LTP3, Non-specific lipid-transfer protein 3, Arabidopsis thaliana

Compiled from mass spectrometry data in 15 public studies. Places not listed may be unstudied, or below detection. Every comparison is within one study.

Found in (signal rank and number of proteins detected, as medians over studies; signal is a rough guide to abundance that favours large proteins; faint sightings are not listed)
leaf epidermis; rank 630 of 3700 (1 study)
embryo; rank 700 of 1900 (1 study)
leaf epidermis (Arabidopsis thaliana with Fusarium graminearum); rank 1600 of 3600 (1 study)
leaf; rank 1800 of 3000 (3 studies, 640 to 2000)
whole plant; rank 2800 of 7400 (2 studies)
dry seed; rank 1700 of 2800 (1 study)
seedling; rank 2700 of 5100 (4 studies, 2500 to 3100)

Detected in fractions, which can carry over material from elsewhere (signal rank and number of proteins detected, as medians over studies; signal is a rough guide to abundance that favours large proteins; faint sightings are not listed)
leaf apoplast, apoplastic fluid (Arabidopsis thaliana with Albugo candida); rank 43 of 2000 (1 study)
leaf apoplast, apoplastic fluid (Arabidopsis thaliana with Albugo laibachii); rank 68 of 2000 (1 study)
leaf apoplast, apoplastic fluid; rank 92 of 1800 (1 study)
rosette, apoplast; rank 130 of 820 (1 study)

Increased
gnat7 knockout vs wild type [rosette leaves of 7-week-old Arabidopsis thaliana Col-0 plants grown in short days]: 3.4× (n=4)
cold acclimation vs non-acclimated [apoplastic cell wall-associated proteins extracted with CaCl2 from rosettes of Arabidopsis thaliana accession Col-0]: 2.4× (n=4)
150 mM NaCl for 2 days vs untreated, in bes1-D [seedlings of Arabidopsis thaliana bes1-D mutant]: 9.4× (n=3)

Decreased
imbibed (48 h) vs after-ripened seeds, monosomal fraction [seeds of Arabidopsis thaliana accession Col-0]: 7.6× (n=3)
imbibed (48 h) vs after-ripened seeds, monosomal fraction [seeds of Arabidopsis thaliana accession Cvi-0]: 29× (n=3)